== Putative nucleoporin (NUP54/57) (C4B63_208g24), Trypanosoma cruzi ==

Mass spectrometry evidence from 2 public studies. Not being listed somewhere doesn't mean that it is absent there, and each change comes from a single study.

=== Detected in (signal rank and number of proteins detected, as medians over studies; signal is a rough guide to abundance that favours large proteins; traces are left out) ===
• cultured cells (Trypanosoma cruzi with Rattus norvegicus) | no. 1400 of 3100 (1 study)
• trypomastigotes | no. 1400 of 2300 (1 study)
• cultured cells | no. 1700 of 3200 (1 study)

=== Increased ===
• metacyclic trypomastigotes vs epimastigotes [Trypanosoma cruzi Sylvio X10 metacyclic trypomastigotes purified from culture vs Trypanosoma cruzi Sylvio X10 epimastigotes from axenic culture]: 1.7× (n=4)
• amastigotes vs epimastigotes [Trypanosoma cruzi Sylvio X10 amastigotes purified from infected H9-C2 cardiomyocyte cultures vs Trypanosoma cruzi Sylvio X10 epimastigotes from axenic culture]: 2.5× (n=4)
• cell-derived trypomastigotes vs epimastigotes [Trypanosoma cruzi Sylvio X10 cell culture-derived trypomastigotes from infected H9-C2 cardiomyocyte cultures vs Trypanosoma cruzi Sylvio X10 epimastigotes from axenic culture]: 1.3× (n=4)